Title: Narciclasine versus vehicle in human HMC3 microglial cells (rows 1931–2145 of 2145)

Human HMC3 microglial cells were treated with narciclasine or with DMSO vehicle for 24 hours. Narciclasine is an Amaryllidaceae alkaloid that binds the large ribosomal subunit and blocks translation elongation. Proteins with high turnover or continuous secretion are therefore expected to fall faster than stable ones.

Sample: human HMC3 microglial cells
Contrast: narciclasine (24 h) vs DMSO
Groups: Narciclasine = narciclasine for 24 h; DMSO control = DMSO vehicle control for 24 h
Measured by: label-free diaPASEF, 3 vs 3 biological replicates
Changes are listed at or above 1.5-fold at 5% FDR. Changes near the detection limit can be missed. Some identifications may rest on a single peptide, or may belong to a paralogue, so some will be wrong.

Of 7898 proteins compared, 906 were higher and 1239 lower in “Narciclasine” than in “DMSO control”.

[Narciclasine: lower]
FNBP1L (Formin-binding protein 1-like): 1.6-fold, 3/3 agree; PDCL3 (Phosducin-like protein 3): 1.6-fold, 3/3 agree; BRIP1 (Fanconi anemia group J protein): 1.6-fold, 3/3 agree; WASHC3 (WASH complex subunit 3): 1.6-fold, 3/3 agree; DCTN2 (Dynactin subunit 2): 1.6-fold, 3/3 agree; TGM2 (Protein-glutamine gamma-glutamyltransferase 2): 1.6-fold, 3/3 agree; GLI2 (Zinc finger protein GLI2): 1.6-fold, 3/3 agree; MAP3K20 (Mitogen-activated protein kinase kinase kinase 20): 1.6-fold, 3/3 agree; TADA2A (Transcriptional adapter 2-alpha): 1.6-fold, 3/3 agree; EXT2 (Exostosin-2): 1.6-fold, 3/3 agree; POLD1 (DNA polymerase delta catalytic subunit): 1.6-fold, 3/3 agree; MSH3 (DNA mismatch repair protein Msh3): 1.6-fold, 3/3 agree; UNK (RING finger protein unkempt homolog): 1.6-fold, 3/3 agree; DPYSL2 (Dihydropyrimidinase-related protein 2): 1.6-fold, 3/3 agree; TSR1 (Pre-rRNA-processing protein TSR1 homolog): 1.6-fold, 3/3 agree; TPRKB (EKC/KEOPS complex subunit TPRKB): 1.6-fold, 3/3 agree; COPS7B (COP9 signalosome complex subunit 7b): 1.6-fold, 3/3 agree; TNKS1BP1 (182 kDa tankyrase-1-binding protein): 1.6-fold, 3/3 agree; PTK2 (Focal adhesion kinase 1): 1.6-fold, 3/3 agree; NXN (Nucleoredoxin): 1.6-fold, 3/3 agree; SRI (Sorcin): 1.6-fold, 3/3 agree; IRS2 (Insulin receptor substrate 2): 1.6-fold, 3/3 agree; GTF3C3 (General transcription factor 3C polypeptide 3): 1.6-fold, 3/3 agree; HMGN4 (High mobility group nucleosome-binding domain-containing protein 4): 1.6-fold, 3/3 agree; DBR1 (Lariat debranching enzyme): 1.6-fold, 3/3 agree; CD2BP2 (CD2 antigen cytoplasmic tail-binding protein 2): 1.6-fold, 3/3 agree; DCK (Deoxycytidine kinase): 1.6-fold, 3/3 agree; ZNF106 (Zinc finger protein 106): 1.6-fold, 3/3 agree; SWAP70 (Switch-associated protein 70): 1.6-fold, 3/3 agree; TSSC4 (U5 small nuclear ribonucleoprotein TSSC4): 1.6-fold, 3/3 agree.
BECN1 (Beclin-1): 1.6-fold, 3/3 agree; CIAPIN1 (Anamorsin): 1.6-fold, 3/3 agree; PCLAF (PCNA-associated factor): 1.6-fold, 3/3 agree; SIRT1 (NAD-dependent protein deacetylase sirtuin-1): 1.6-fold, 3/3 agree; PPID (Peptidyl-prolyl cis-trans isomerase D): 1.6-fold, 3/3 agree; PSMB6 (Proteasome subunit beta type-6): 1.6-fold, 3/3 agree; TMEM109 (Voltage-gated monoatomic cation channel TMEM109): 1.6-fold, 3/3 agree; DHFR (Dihydrofolate reductase): 1.6-fold, 3/3 agree; ANKRD30B (Ankyrin repeat domain-containing protein 30B): 1.6-fold, 3/3 agree; FHOD1 (FH1/FH2 domain-containing protein 1): 1.6-fold, 3/3 agree; RIPOR1 (Rho family-interacting cell polarization regulator 1): 1.6-fold, 3/3 agree; IST1 (IST1 homolog): 1.6-fold, 3/3 agree; KIF15 (Kinesin-like protein KIF15): 1.6-fold, 3/3 agree; ARFGAP3 (ADP-ribosylation factor GTPase-activating protein 3): 1.6-fold, 3/3 agree; PSMD7 (26S proteasome non-ATPase regulatory subunit 7): 1.6-fold, 3/3 agree; MAP2K7 (Dual specificity mitogen-activated protein kinase kinase 7): 1.6-fold, 3/3 agree; SEC24A (Protein transport protein Sec24A): 1.6-fold, 3/3 agree; BUD23 (18S rRNA (guanine-N(7))-methyltransferase): 1.6-fold, 3/3 agree; UBE2V1 (Ubiquitin-conjugating enzyme E2 variant 1): 1.6-fold, 3/3 agree; SBF2 (Myotubularin-related protein 13): 1.6-fold, 3/3 agree; NGLY1 (Peptide-N(4)-(N-acetyl-beta-glucosaminyl)asparagine amidase): 1.6-fold, 3/3 agree; PACS1 (Phosphofurin acidic cluster sorting protein 1): 1.6-fold, 3/3 agree; RIPK1 (Receptor-interacting serine/threonine-protein kinase 1): 1.6-fold, 3/3 agree; ANKZF1 (tRNA endonuclease ANKZF1): 1.6-fold, 3/3 agree; NELFB (Negative elongation factor B): 1.6-fold, 3/3 agree; DNAAF5 (Dynein axonemal assembly factor 5): 1.6-fold, 3/3 agree; CPNE1 (Copine-1): 1.6-fold, 3/3 agree; DPP3 (Dipeptidyl peptidase 3): 1.6-fold, 3/3 agree; NMT1 (Glycylpeptide N-tetradecanoyltransferase 1): 1.6-fold, 3/3 agree; TXNL1 (Thioredoxin-like protein 1): 1.6-fold, 3/3 agree.
DNTTIP1 (Deoxynucleotidyltransferase terminal-interacting protein 1): 1.6-fold, 3/3 agree; LZTS1 (Leucine zipper putative tumor suppressor 1): 1.6-fold, 3/3 agree; IKBKG (NF-kappa-B essential modulator): 1.6-fold, 3/3 agree; HLA-A (HLA class I histocompatibility antigen, A alpha chain): 1.6-fold, 3/3 agree; EIF2B2 (Translation initiation factor eIF2B subunit beta): 1.6-fold, 3/3 agree; PSMC1 (26S proteasome regulatory subunit 4): 1.6-fold, 3/3 agree; RPL36A/RPL36AL (Large ribosomal subunit protein eL42): 1.6-fold, 3/3 agree; RCC2 (Protein RCC2): 1.6-fold, 3/3 agree; ARMCX1 (Armadillo repeat-containing X-linked protein 1): 1.6-fold, 3/3 agree; STIP1 (Stress-induced-phosphoprotein 1): 1.6-fold, 3/3 agree; CD63 (CD63 antigen): 1.6-fold, 3/3 agree; RNF214 (RING finger protein 214): 1.6-fold, 3/3 agree; HMGCS1 (Hydroxymethylglutaryl-CoA synthase, cytoplasmic): 1.6-fold, 3/3 agree; CCDC97 (Coiled-coil domain-containing protein 97): 1.6-fold, 3/3 agree; UBA2 (SUMO-activating enzyme subunit 2): 1.6-fold, 3/3 agree; AAMP (Angio-associated migratory cell protein): 1.6-fold, 3/3 agree; CARS1 (Cysteine--tRNA ligase, cytoplasmic): 1.6-fold, 3/3 agree; ELOB (Elongin-B): 1.6-fold, 3/3 agree; APOBEC3C (DNA dC->dU-editing enzyme APOBEC-3C): 1.6-fold, 3/3 agree; DRG1 (Developmentally-regulated GTP-binding protein 1): 1.6-fold, 3/3 agree; COL8A1 (Collagen alpha-1(VIII) chain): 1.6-fold, 3/3 agree; CHMP1A (Charged multivesicular body protein 1a): 1.6-fold, 3/3 agree; BCCIP (BRCA2 and CDKN1A-interacting protein): 1.6-fold, 3/3 agree; AMPD2 (AMP deaminase 2): 1.6-fold, 3/3 agree; RPS15 (Small ribosomal subunit protein uS19): 1.6-fold, 3/3 agree; RABAC1 (Prenylated Rab acceptor protein 1): 1.6-fold, 3/3 agree; RANBP3 (Ran-binding protein 3): 1.6-fold, 3/3 agree; AP3M1 (AP-3 complex subunit mu-1): 1.6-fold, 3/3 agree; MAP4K5 (Mitogen-activated protein kinase kinase kinase kinase 5): 1.6-fold, 3/3 agree; EEF2 (Elongation factor 2): 1.6-fold, 3/3 agree.
SETDB1 (Histone-lysine N-methyltransferase SETDB1): 1.5-fold, 3/3 agree; CHORDC1 (Cysteine and histidine-rich domain-containing protein 1): 1.5-fold, 3/3 agree; FAT1 (Protocadherin Fat 1): 1.5-fold, 3/3 agree; TBC1D2B (TBC1 domain family member 2B): 1.5-fold, 3/3 agree; METTL26 (Methyltransferase-like 26): 1.5-fold, 3/3 agree; UCK2 (Uridine-cytidine kinase 2): 1.5-fold, 3/3 agree; PELO (Protein pelota homolog): 1.5-fold, 3/3 agree; TTC4 (Tetratricopeptide repeat protein 4): 1.5-fold, 3/3 agree; TUBB2A/TUBB2B (Tubulin beta-2A chain): 1.5-fold, 3/3 agree; OGA (Protein O-GlcNAcase): 1.5-fold, 3/3 agree; NOB1 (RNA-binding protein NOB1): 1.5-fold, 3/3 agree; WRN (Bifunctional 3'-5' exonuclease/ATP-dependent helicase WRN): 1.5-fold, 3/3 agree; OIP5 (Protein Mis18-beta): 1.5-fold, 3/3 agree; VPS13B (Intermembrane lipid transfer protein VPS13B): 1.5-fold, 3/3 agree; NAB1/NAB2 (NGFI-A-binding protein 1): 1.5-fold, 3/3 agree; TMEM51 (Transmembrane protein 51): 1.5-fold, 3/3 agree; B2M (Beta-2-microglobulin): 1.5-fold, 3/3 agree; PCNX3 (Pecanex-like protein 3): 1.5-fold, 3/3 agree; CAP1 (Adenylyl cyclase-associated protein 1): 1.5-fold, 3/3 agree; RPA1 (Replication protein A 70 kDa DNA-binding subunit): 1.5-fold, 3/3 agree; QTRT1 (Queuine tRNA-ribosyltransferase catalytic subunit 1): 1.5-fold, 3/3 agree; KIAA1143 (Uncharacterized protein KIAA1143): 1.5-fold, 3/3 agree; TELO2 (Telomere length regulation protein TEL2 homolog): 1.5-fold, 3/3 agree; SDC2 (Syndecan-2): 1.5-fold, 3/3 agree; BCAR3 (Breast cancer anti-estrogen resistance protein 3): 1.5-fold, 3/3 agree; TFG (Protein TFG): 1.5-fold, 3/3 agree; METTL3 (N(6)-adenosine-methyltransferase catalytic subunit METTL3): 1.5-fold, 3/3 agree; PSMA6 (Proteasome subunit alpha type-6): 1.5-fold, 3/3 agree; KMT2D (Histone-lysine N-methyltransferase 2D): 1.5-fold, 3/3 agree; PKP2 (Plakophilin-2): 1.5-fold, 3/3 agree.
UBE2V2 (Ubiquitin-conjugating enzyme E2 variant 2): 1.5-fold, 3/3 agree; TTC28 (Tetratricopeptide repeat protein 28): 1.5-fold, 3/3 agree; VBP1 (Prefoldin subunit 3): 1.5-fold, 3/3 agree; MIDEAS (Mitotic deacetylase-associated SANT domain protein): 1.5-fold, 3/3 agree; MID1 (E3 ubiquitin-protein ligase Midline-1): 1.5-fold, 3/3 agree; PFAS (Phosphoribosylformylglycinamidine synthase): 1.5-fold, 3/3 agree; SMIM10L1 (Small integral membrane protein 10-like protein 1): 1.5-fold, 3/3 agree; PDRG1 (p53 and DNA damage-regulated protein 1): 1.5-fold, 3/3 agree; MZT1 (Mitotic-spindle organizing protein 1): 1.5-fold, 3/3 agree; AP3S2 (AP-3 complex subunit sigma-2): 1.5-fold, 3/3 agree; PHPT1 (14 kDa phosphohistidine phosphatase): 1.5-fold, 3/3 agree; POTEI/POTEJ/ACTB/… (POTE ankyrin domain family member I): 1.5-fold, 3/3 agree; CDK4 (Cyclin-dependent kinase 4): 1.5-fold, 3/3 agree; MYLK (Myosin light chain kinase, smooth muscle): 1.5-fold, 3/3 agree; ALDOC (Fructose-bisphosphate aldolase C): 1.5-fold, 3/3 agree; FURIN (Furin): 1.5-fold, 3/3 agree; MND1 (Meiotic nuclear division protein 1 homolog): 1.5-fold, 3/3 agree; GINS3 (DNA replication complex GINS protein PSF3): 1.5-fold, 3/3 agree; GPI (Glucose-6-phosphate isomerase): 1.5-fold, 3/3 agree; UNC45A (Protein unc-45 homolog A): 1.5-fold, 3/3 agree; CCT7 (T-complex protein 1 subunit eta): 1.5-fold, 3/3 agree; CCHCR1 (Coiled-coil alpha-helical rod protein 1): 1.5-fold, 3/3 agree; CD151 (CD151 antigen): 1.5-fold, 3/3 agree; THOP1 (Thimet oligopeptidase): 1.5-fold, 3/3 agree; RBM33 (RNA-binding protein 33): 1.5-fold, 3/3 agree; COMMD8 (COMM domain-containing protein 8): 1.5-fold, 3/3 agree; GAS2L3 (GAS2-like protein 3): 1.5-fold, 3/3 agree; DYNC1H1 (Cytoplasmic dynein 1 heavy chain 1): 1.5-fold, 3/3 agree; UBE2D1/UBE2D3/UBE2D2 (Ubiquitin-conjugating enzyme E2 D1): 1.5-fold, 3/3 agree; PHKA2 (Phosphorylase b kinase regulatory subunit alpha, liver isoform): 1.5-fold, 3/3 agree.
ANXA7 (Annexin A7): 1.5-fold, 3/3 agree; GTF3C5 (General transcription factor 3C polypeptide 5): 1.5-fold, 3/3 agree; GMNN (Geminin): 1.5-fold, 3/3 agree; PRPSAP1 (Phosphoribosyl pyrophosphate synthase-associated protein 1): 1.5-fold, 3/3 agree; BRAP (BRCA1-associated protein): 1.5-fold, 3/3 agree; ACTR2 (Actin-related protein 2): 1.5-fold, 3/3 agree; DCTPP1 (dCTP pyrophosphatase 1): 1.5-fold, 3/3 agree; NCAPG (Condensin complex subunit 3): 1.5-fold, 3/3 agree; TPM1 (Tropomyosin alpha-1 chain): 1.5-fold, 3/3 agree; NEDD8 (Ubiquitin-like protein NEDD8): 1.5-fold, 3/3 agree; EPM2AIP1 (EPM2A-interacting protein 1): 1.5-fold, 3/3 agree; CSPG4 (Chondroitin sulfate proteoglycan 4): 1.5-fold, 3/3 agree; PFKL (ATP-dependent 6-phosphofructokinase, liver type): 1.5-fold, 3/3 agree; ACTR10 (Actin-related protein 10): 1.5-fold, 3/3 agree; SEPTIN8 (Septin-8): 1.5-fold, 3/3 agree; PDE1C (Dual specificity calcium/calmodulin-dependent 3',5'-cyclic nucleotide phosphodiesterase 1C): 1.5-fold, 3/3 agree; ECT2 (Protein ECT2): 1.5-fold, 3/3 agree; RNF114 (E3 ubiquitin-protein ligase RNF114): 1.5-fold, 3/3 agree; GREM1 (Gremlin-1): 1.5-fold, 3/3 agree; TUBB3/TUBB6 (Tubulin beta-3 chain): 1.5-fold, 3/3 agree; RARG (Retinoic acid receptor gamma): 1.5-fold, 3/3 agree; HTT (Huntingtin): 1.5-fold, 3/3 agree; PPP5C (Serine/threonine-protein phosphatase 5): 1.5-fold, 3/3 agree; ARNT (Aryl hydrocarbon receptor nuclear translocator): 1.5-fold, 3/3 agree; YIF1B (Protein YIF1B): 1.5-fold, 3/3 agree; PUS7 (Pseudouridylate synthase 7 homolog): 1.5-fold, 3/3 agree; CAD (Multifunctional protein CAD): 1.5-fold, 3/3 agree; CLIP1 (CAP-Gly domain-containing linker protein 1): 1.5-fold, 3/3 agree; TRMT112 (Multifunctional methyltransferase subunit TRM112-like protein): 1.5-fold, 3/3 agree; PSME2 (Proteasome activator complex subunit 2): 1.5-fold, 3/3 agree.
KIT (Mast/stem cell growth factor receptor Kit): 1.5-fold, 3/3 agree; COPA (Coatomer subunit alpha): 1.5-fold, 3/3 agree; TRIP4 (Activating signal cointegrator 1): 1.5-fold, 3/3 agree; NAB2 (NGFI-A-binding protein 2): 1.5-fold, 3/3 agree; PEBP1 (Phosphatidylethanolamine-binding protein 1): 1.5-fold, 3/3 agree; PPM1B/PPM1A (Protein phosphatase 1B): 1.5-fold, 3/3 agree; CAMSAP2 (Calmodulin-regulated spectrin-associated protein 2): 1.5-fold, 3/3 agree; FADS1 (Acyl-CoA (8-3)-desaturase): 1.5-fold, 3/3 agree; AIP (AH receptor-interacting protein): 1.5-fold, 3/3 agree; EGLN1 (Egl nine homolog 1): 1.5-fold, 3/3 agree; ELMO2 (Engulfment and cell motility protein 2): 1.5-fold, 3/3 agree; DENND10 (DENN domain-containing protein 10): 1.5-fold, 3/3 agree; PSMB2 (Proteasome subunit beta type-2): 1.5-fold, 3/3 agree; BCORL1 (BCL-6 corepressor-like protein 1): 1.5-fold, 3/3 agree; TMEM167A (Protein kish-A): 1.5-fold, 3/3 agree; EEF1B2 (Elongation factor 1-beta): 1.5-fold, 3/3 agree; SEC31A (Protein transport protein Sec31A): 1.5-fold, 3/3 agree; FAM234A (Protein FAM234A): 1.5-fold, 3/3 agree; TRAPPC3 (Trafficking protein particle complex subunit 3): 1.5-fold, 3/3 agree; MAT2A (S-adenosylmethionine synthase isoform type-2): 1.5-fold, 3/3 agree; RNPEP (Aminopeptidase B): 1.5-fold, 3/3 agree; EPS8L2 (Epidermal growth factor receptor kinase substrate 8-like protein 2): 1.5-fold, 3/3 agree; PFKP (ATP-dependent 6-phosphofructokinase, platelet type): 1.5-fold, 3/3 agree; ADSL (Adenylosuccinate lyase): 1.5-fold, 3/3 agree; TSNAX (Translin-associated protein X): 1.5-fold, 3/3 agree; SERBP1 (SERPINE1 mRNA-binding protein 1): 1.5-fold, 3/3 agree; PPP2R2A (Serine/threonine-protein phosphatase 2A 55 kDa regulatory subunit B alpha isoform): 1.5-fold, 3/3 agree; CNOT3 (CCR4-NOT transcription complex subunit 3): 1.5-fold, 3/3 agree; CCDC124 (Coiled-coil domain-containing protein 124): 1.5-fold, 3/3 agree; CNOT4 (CCR4-NOT transcription complex subunit 4): 1.5-fold, 3/3 agree.
FAM111A (Serine protease FAM111A): 1.5-fold, 3/3 agree; ARMCX3 (Armadillo repeat-containing X-linked protein 3): 1.5-fold, 3/3 agree; DERA (Deoxyribose-phosphate aldolase): 1.5-fold, 3/3 agree; NAP1L4 (Nucleosome assembly protein 1-like 4): 1.5-fold, 3/3 agree; RBM12 (RNA-binding protein 12): 1.5-fold, 3/3 agree.